Effect of 14-day copper chelation with BCS on polar metabolites in human SEM leukemia cells

Human SEM leukemia cells carrying a control RFP construct were treated for 14 days with 50 uM bathocuproinedisulfonic acid (BCS) or vehicle. BCS is a cell-impermeant copper chelator that starves cells of copper. Copper is needed by cytochrome c oxidase (respiratory complex IV), and the study links copper loss to complex IV deficiency and disturbed nucleotide metabolism.

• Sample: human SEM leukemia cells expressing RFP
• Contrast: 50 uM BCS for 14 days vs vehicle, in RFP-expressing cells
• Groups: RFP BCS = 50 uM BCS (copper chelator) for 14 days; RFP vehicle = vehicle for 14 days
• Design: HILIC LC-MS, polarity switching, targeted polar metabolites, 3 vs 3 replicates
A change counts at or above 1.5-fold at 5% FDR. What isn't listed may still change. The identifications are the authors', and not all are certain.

Of 96 compounds tested, 20 were higher and 11 lower in “RFP BCS” than in “RFP vehicle”.

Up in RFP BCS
Metabolite,Fold
Phosphoethanolamine,27x
Ureidosuccinic acid,11x
Dihydroorotic acid,11x
Glycerol 3-phosphate,6.5x
GMP,5.6x
IMP,5.3x
Sedoheptulose 7-phosphate,4.2x
CDP-choline,3.8x
AMP,3.7x
Fructose 6-phosphate or Glucose 1-phosphate,3.3x
Cytidine,3.2x
Succinic acid,2.9x
DHAP,2.3x
Glyceraldehyde 3-phosphate,2.3x
UMP,2.1x
GDP,2x
NADH,1.8x
CMP,1.8x
Glucose 6-phosphate,1.6x
ADP,1.5x

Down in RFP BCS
Metabolite,Fold
Citric acid,3.3x
UTP,2.7x
Aspartic acid,2.7x
UDP-GlcNAc,2.6x
cis-Aconitic acid,2.6x
CTP,2.5x
2-Oxoglutaric acid,2.2x
Cystathionine,2x
CAR 3:0,1.8x
3-Methyl-2-oxovaleric acid,1.8x
Uric acid,1.6x

Ureidosuccinic acid and dihydroorotic acid both rise about tenfold, while UTP, CTP and aspartate fall. This fits a block at DHODH, which needs an active respiratory chain to reoxidize ubiquinone, together with reduced aspartate synthesis. The TCA intermediates citrate, cis-aconitate and 2-oxoglutarate drop, whereas purine monophosphates (IMP, GMP, AMP) and several sugar phosphates rise.